**Chlamydomonas reinhardtii CHLRE_10g440450v5 Photosystem II reaction center Psb28 protein**

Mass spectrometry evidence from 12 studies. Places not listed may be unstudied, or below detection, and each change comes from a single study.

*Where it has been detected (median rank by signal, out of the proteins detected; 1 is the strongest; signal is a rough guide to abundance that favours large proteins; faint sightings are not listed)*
* cultured cells	rank 580 of 2700 (10 studies, middle half 390 to 740)

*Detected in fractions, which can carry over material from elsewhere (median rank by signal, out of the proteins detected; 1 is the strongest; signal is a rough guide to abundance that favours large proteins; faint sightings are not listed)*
* thylakoids, BN-PAGE gel region	rank 87 of 820 (1 study)
* cultured cells, thylakoids	rank 560 of 2200 (1 study)